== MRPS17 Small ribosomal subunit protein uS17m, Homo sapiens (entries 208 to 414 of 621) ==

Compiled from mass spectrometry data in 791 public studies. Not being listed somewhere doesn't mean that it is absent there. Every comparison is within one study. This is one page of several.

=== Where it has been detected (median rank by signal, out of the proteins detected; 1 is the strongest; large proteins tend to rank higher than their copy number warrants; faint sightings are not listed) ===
* patient-derived glioblastoma cells  rank 2100 of 4100 (1 study)
* peripheral blood leukemia cells  rank 2500 of 5600 (3 studies, 2200 to 2900)
* cerebral organoids  rank 2500 of 5400 (3 studies, 1400 to 3500)
* OCI-AML2 cells  rank 2200 of 4400 (2 studies, 970 to 3500)
* 451Lu cells  rank 2100 of 4000 (1 study)
* HFF-1 cells (Homo sapiens with Human betaherpesvirus 5)  rank 2400 of 5100 (1 study)
* liver endothelial cells  rank 3100 of 8400 (1 study)
* aortic smooth muscle cells  rank 2500 of 5300 (1 study)
* HMC3 cells  rank 3100 of 8100 (2 studies, 2300 to 3800)
* N/TERT keratinocytes  rank 2300 of 4700 (1 study)
* craniopharyngioma  rank 2000 of 3600 (1 study)
* medulloblastoma  rank 3100 of 8200 (1 study)
* 1BR3-hTERT cells  rank 2900 of 7400 (1 study)
* kidney cortex  rank 1900 of 3100 (1 study)
* H4 neuroglioma cells  rank 2000 of 3500 (1 study)
* imBMEP-A cells  rank 2000 of 3500 (1 study)
* MIA PaCa-2 cells  rank 2600 of 5600 (6 studies, 2400 to 4500)
* WM239A cells  rank 2900 of 7200 (1 study)
* monocyte-derived macrophages  rank 2600 of 5500 (2 studies, 2400 to 2700)
* medulloblastoma tumor  rank 3100 of 8300 (1 study)
* MDA-MB-415 cells  rank 2200 of 4000 (1 study)
* cardiac endothelial cells  rank 3200 of 8400 (1 study)
* skeletal muscle myotubes  rank 2000 of 3400 (2 studies, 1800 to 2300)
* SK-N-SH cells (Homo sapiens with West Nile virus)  rank 2000 of 3200 (1 study)
* induced pluripotent stem cells  rank 3000 of 7800 (13 studies, middle half 2100 to 4700)
* H4 cells  rank 2500 of 5100 (1 study)
* SK-MEL-239 cells  rank 2400 of 4700 (1 study)
* adrenal gland  rank 2900 of 6900 (2 studies, 2600 to 3200)
* A549-ACE2 cells (Homo sapiens with Severe acute respiratory syndrome-related coronavirus)  rank 2600 of 5700 (1 study)
* SU-DIPGXIII cells  rank 1800 of 2600 (1 study)
* blood outgrowth endothelial cells  rank 3200 of 8300 (1 study)
* A549-hACE2 cells  rank 2900 of 6700 (1 study)
* H441 cells  rank 3100 of 7700 (2 studies, 2900 to 3300)
* bladder cancer cell lines  rank 2500 of 4900 (1 study)
* HT-1080 cells  rank 2400 of 4600 (4 studies, 1800 to 3000)
* PEER cells  rank 2100 of 3400 (1 study)
* teratoma  rank 2100 of 3400 (1 study)
* Huh7 cells (Homo sapiens with Severe acute respiratory syndrome coronavirus 2)  rank 2700 of 5900 (2 studies, 2700 to 2800)
* A549-ACE2 cells (Homo sapiens with Severe acute respiratory syndrome coronavirus 2)  rank 2600 of 5400 (2 studies, 2500 to 2800)
* astrocytes  rank 2500 of 4800 (2 studies, 2000 to 2900)
* GAMG cells  rank 3000 of 7000 (2 studies, 2700 to 3300)
* Expi293F cells  rank 2100 of 3400 (1 study)
* CaOV3 cells  rank 2600 of 5000 (1 study)
* A549-hACE2 cells (Homo sapiens with Severe acute respiratory syndrome coronavirus 2)  rank 2900 of 6700 (1 study)
* A375 cells  rank 2800 of 6000 (13 studies, middle half 1900 to 3400)
* KM12 cells  rank 2700 of 5500 (2 studies, 2200 to 3100)
* UM-UC-3 cells  rank 2300 of 4100 (2 studies, 2000 to 2600)
* CD4+ T cells  rank 3200 of 7700 (2 studies, 1800 to 4500)
* THP-1 macrophages  rank 2700 of 5500 (5 studies, 2200 to 3700)
* A549 cells (Homo sapiens with Severe acute respiratory syndrome coronavirus 2)  rank 2800 of 6000 (2 studies, 2700 to 2900)
* OECM-1 cells  rank 3000 of 6700 (1 study)
* oral squamous cell carcinoma  rank 2500 of 4600 (1 study)
* CCRF-CEM cells  rank 2200 of 3600 (1 study)
* NCI-H2030 cells  rank 2700 of 5600 (2 studies, 1500 to 4000)
* COR-L24 cells  rank 3400 of 8500 (1 study)
* fibroblasts (Homo sapiens with human cytomegalovirus)  rank 3000 of 6600 (1 study)
* A549-ACE2 cells  rank 2700 of 5400 (2 studies)
* SK-MEL-28 cells  rank 3800 of 11000 (1 study)
* myocardium  rank 2000 of 2800 (1 study)
* A431/CCKBR cells  rank 2200 of 3500 (1 study)
* hepatocytes  rank 2400 of 4300 (2 studies, 1900 to 3000)
* OCI-AML5 cells  rank 2900 of 5900 (1 study)
* JHOC-5 cells  rank 3100 of 6900 (2 studies, 1700 to 4500)
* SUM159PT cells  rank 2800 of 5600 (5 studies, 1200 to 3100)
* trophectoderm-like cells  rank 3500 of 8600 (1 study)
* iPSC-derived microglia  rank 3100 of 6700 (2 studies, 3000 to 3200)
* epidermis of skin equivalent  rank 2300 of 3700 (1 study)
* adipose-derived stem cells  rank 2100 of 3100 (1 study)
* Flp-In 293 cells  rank 3300 of 7700 (1 study)
* bone marrow mesenchymal stromal cells  rank 2600 of 4800 (2 studies, 1600 to 3600)
* SK-N-BE(2) cells (Homo sapiens with Human alphaherpesvirus 3)  rank 2800 of 5600 (1 study)
* valve interstitial cells  rank 3300 of 7600 (1 study)
* A549 cells (Homo sapiens with Influenza B virus)  rank 2800 of 5300 (1 study)
* THP-1 cells (Homo sapiens with Semliki Forest virus)  rank 2700 of 4900 (1 study)
* enteroids  rank 3000 of 6300 (1 study)
* ALL-SIL cells  rank 2200 of 3300 (1 study)
* endometrium  rank 2400 of 4000 (1 study)
* Caco-2 cells  rank 2900 of 5900 (2 studies, 1800 to 4100)
* MOLT-4 cells  rank 3000 of 6100 (1 study)
* RPE1 cells  rank 2700 of 5100 (2 studies, 2500 to 3000)
* kidney  rank 2300 of 3600 (4 studies, 1900 to 3200)
* astrocytes (Homo sapiens with Human immunodeficiency virus 1 with Severe acute respiratory syndrome coronavirus 2)  rank 2900 of 5600 (1 study)
* tumor  rank 3000 of 6200 (1 study)
* A549 cells (Homo sapiens with Human adenovirus C serotype 5)  rank 2900 of 5600 (1 study)
* U-87 MG cells  rank 3400 of 7900 (2 studies, 3400 to 3500)
* MDA-MB-231 cells  rank 2900 of 5600 (16 studies, middle half 2200 to 3300)
* colorectal cancer organoids  rank 3100 of 6300 (2 studies, 2900 to 3300)
* lung  rank 2700 of 4700 (3 studies, 1700 to 4500)
* OE19 cells  rank 2200 of 3200 (1 study)
* diffuse intrinsic pontine glioma cells  rank 2200 of 3300 (1 study)
* high-grade glioma  rank 2600 of 4600 (1 study)
* BT-20 cells  rank 3000 of 6000 (2 studies, 2300 to 3800)
* THP-1 cells  rank 2900 of 5500 (8 studies, middle half 2300 to 3800)
* bile duct  rank 2700 of 4600 (1 study)
* CD34+ bone marrow cells  rank 2500 of 4100 (1 study)
* Ishikawa cells  rank 2900 of 5400 (2 studies, 2300 to 3400)
* PNT1A cells  rank 2900 of 5300 (1 study)
* iPSC-derived cardiac cells  rank 3300 of 6800 (1 study)
* LGG275 astrocytoma cells  rank 2900 of 5300 (1 study)
* pancreatic duct-like organoids  rank 2600 of 4200 (1 study)
* ME-1 cells  rank 3000 of 5800 (1 study)
* KG-1 cells  rank 3100 of 6000 (1 study)
* PLB-985 cells  rank 3100 of 5900 (1 study)
* RCC4 cells  rank 3200 of 6300 (1 study)
* melanoma  rank 2800 of 4800 (1 study)
* SET-2 cells  rank 3100 of 5900 (1 study)
* HSB-2 cells  rank 2300 of 3300 (1 study)
* NB4 cells  rank 2800 of 4900 (2 studies, 2300 to 3200)
* pancreatic neuroendocrine neoplasm  rank 3300 of 7000 (1 study)
* SD-1 cells  rank 3000 of 5700 (1 study)
* EBC-1 cells  rank 3400 of 7100 (1 study)
* kidney organoids  rank 2600 of 4200 (1 study)
* A375R cells  rank 3000 of 5600 (1 study)
* WaGa cells (Homo sapiens with Merkel cell polyomavirus)  rank 2600 of 4200 (1 study)
* Hep3B2.1-7 cells  rank 3300 of 6600 (1 study)
* bronchial epithelial cells  rank 2500 of 3700 (1 study)
* activated CD4+ T cells  rank 2400 of 3400 (1 study)
* brain  rank 3000 of 5500 (2 studies, 2800 to 3200)
* MM.1S cells  rank 3000 of 5400 (7 studies, 1500 to 4600)
* LM3 cells  rank 3000 of 5300 (1 study)
* pericytes  rank 3300 of 6500 (1 study)
* lung tumor  rank 2400 of 3400 (1 study)
* OKF6/TERT1 cells  rank 2600 of 4100 (1 study)
* HSMM-C3 cells  rank 2600 of 4100 (1 study)
* astrocytes (Homo sapiens with Severe acute respiratory syndrome coronavirus 2)  rank 3100 of 5600 (1 study)
* gingival fibroblasts (Homo sapiens with Human alphaherpesvirus 1)  rank 3000 of 5200 (1 study)
* OPM-2 cells  rank 3700 of 8100 (1 study)
* Calu-3 cells  rank 3500 of 7400 (1 study)
* Hs 578T cells  rank 3100 of 5800 (1 study)
* brain microvascular endothelial cells  rank 2900 of 4900 (3 studies, 2700 to 4200)
* A549 cells (Homo sapiens with Influenza A virus)  rank 3500 of 7100 (4 studies, 2400 to 4400)
* cultured cancer cells  rank 3800 of 8300 (1 study)
* bone marrow plasma cells  rank 2600 of 3900 (1 study)
* KG-1a cells  rank 3200 of 6000 (1 study)
* kidney tubular epithelial cells  rank 4000 of 9200 (1 study)
* HFFF-TERT fibroblasts (Homo sapiens with Vaccinia virus)  rank 3500 of 6900 (2 studies, 3000 to 3900)
* RPTEC/TERT1 cells  rank 2700 of 4000 (1 study)
* liver  rank 3100 of 5400 (6 studies, 2600 to 4500)
* AML blasts  rank 3200 of 5800 (2 studies, 3000 to 3400)
* iPSC-derived astrocytes (Homo sapiens with JC polyomavirus)  rank 3700 of 7600 (1 study)
* HFFF-TERT fibroblasts  rank 3500 of 6900 (2 studies, 3000 to 4000)
* EOL-1 cells  rank 3200 of 5900 (1 study)
* nasal mucosa  rank 2700 of 4000 (1 study)
* Ewing sarcoma xenograft tumors (Homo sapiens with Mus musculus)  rank 3200 of 5600 (1 study)
* HaCaT cells (Homo sapiens with Human alphaherpesvirus 1)  rank 3200 of 5800 (1 study)
* prostate cancer organoids  rank 3600 of 7100 (1 study)
* CD34+ hematopoietic stem/progenitor cells  rank 3500 of 7000 (1 study)
* HEK293A cells  rank 2800 of 4400 (1 study)
* HepAD38 cells  rank 2800 of 4400 (1 study)
* Calu-3 cells (Homo sapiens with Severe acute respiratory syndrome coronavirus 2)  rank 3700 of 7400 (2 studies, 3500 to 3800)
* OCI-AML3 cells  rank 2800 of 4300 (3 studies, 2300 to 4000)
* HPAF-II cells  rank 3000 of 4900 (1 study)
* Capan-2 cells  rank 3000 of 4900 (1 study)
* KMS-34 cells  rank 2900 of 4700 (1 study)
* SIG-M5 cells  rank 3300 of 5800 (1 study)
* organotypic epidermis  rank 3500 of 6700 (1 study)
* endothelial cells  rank 2800 of 4300 (1 study)
* SNU-423 cells  rank 3500 of 6600 (1 study)
* lentoid bodies  rank 4000 of 8700 (1 study)
* memory T cells  rank 3200 of 5500 (1 study)
* naive T cells  rank 3200 of 5400 (1 study)
* pancreatic stellate cells  rank 2800 of 4200 (1 study)
* LM2 cells  rank 3700 of 7100 (1 study)
* neural stem cells  rank 4000 of 8400 (2 studies, 3800 to 4100)
* DKFZ-BT40 cells  rank 3300 of 5600 (1 study)
* kidney tubulointerstitium  rank 3600 of 6800 (1 study)
* white matter  rank 3600 of 6900 (1 study)
* iPSC-derived midbrain progenitor cells  rank 3600 of 6700 (1 study)
* kidney tubules  rank 3100 of 5000 (1 study)
* peripheral blood leukocytes  rank 2800 of 4100 (1 study)
* U251 cells  rank 3200 of 5400 (3 studies, 2400 to 4400)
* SK-MEL-2 cells  rank 3600 of 6600 (1 study)
* VCaP cells  rank 3500 of 6300 (2 studies, 3400 to 3600)
* peripheral blood AML blasts  rank 3300 of 5500 (1 study)
* iPSC-derived cardioids  rank 3000 of 4600 (1 study)
* pluripotent stem cells  rank 3300 of 5600 (1 study)
* metastatic pancreatic ductal adenocarcinoma tumor  rank 3700 of 7000 (1 study)
* MDA-MB-231-LM2 cells  rank 3300 of 5600 (1 study)
* HFF-1 cells  rank 3300 of 5400 (3 studies, 1700 to 3600)
* granulosa cells  rank 3000 of 4600 (1 study)
* iPSC-derived dopaminergic neurons  rank 4200 of 8800 (1 study)
* D283 Med cells  rank 4400 of 9600 (1 study)
* skin  rank 3100 of 4800 (1 study)
* embryoid bodies  rank 3100 of 4700 (1 study)
* ovarian tumor  rank 3900 of 7300 (3 studies, 2800 to 4100)
* KM12L4a cells  rank 3400 of 5600 (1 study)
* lung microvascular endothelial cells  rank 3100 of 4600 (1 study)
* umbilical vein endothelial cells  rank 3500 of 5900 (3 studies, 1900 to 3600)
* pericytes (Homo sapiens with Severe acute respiratory syndrome coronavirus 2)  rank 3700 of 6500 (1 study)
* iPSC-derived myoblasts  rank 3500 of 5700 (1 study)
* mesenchymal stem cells  rank 3600 of 6300 (3 studies, 1300 to 4000)
* fibroblasts (Homo sapiens with Murine respirovirus)  rank 3900 of 7300 (1 study)
* colon mucosa  rank 3200 of 4900 (1 study)
* MDA-MB-468 cells  rank 3400 of 5600 (5 studies, 1800 to 4200)
* ML-2 cells  rank 3500 of 5800 (1 study)
* glioblastoma cells  rank 3900 of 7200 (3 studies, 2000 to 4600)
* cancer-associated fibroblasts  rank 3700 of 6400 (1 study)
* mammary xenograft tumor (Homo sapiens with Mus musculus)  rank 4200 of 8300 (1 study)
* substantia nigra  rank 3400 of 5200 (1 study)
* LX-2 cells  rank 4000 of 7300 (2 studies, 3300 to 4700)
* HLE-B3 cells  rank 3200 of 4600 (1 study)
* patient-derived tumoroids  rank 3800 of 6600 (1 study)
* RC-K8 cells  rank 4200 of 7800 (1 study)
* CD4+CCR6+ T cells  rank 3400 of 5000 (1 study)
* Caco-2 cells (Homo sapiens with Severe acute respiratory syndrome coronavirus 2)  rank 3300 of 4900 (3 studies, 2100 to 4000)
* iPSC-derived neuronal cells  rank 4200 of 7600 (1 study)
* liver sinusoidal endothelial cells  rank 3900 of 6800 (1 study)